Title: Drosophila melanogaster kto, Mediator of RNA polymerase II transcription subunit 12

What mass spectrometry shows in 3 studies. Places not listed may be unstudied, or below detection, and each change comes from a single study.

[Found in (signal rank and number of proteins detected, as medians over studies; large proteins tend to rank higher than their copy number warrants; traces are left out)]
- prepupa  no. 1400 of 6900 (1 study)
- larva  no. 1900 of 5000 (1 study)
- S2R+ cells  no. 1700 of 4200 (1 study)
- testis  no. 2800 of 5700 (1 study)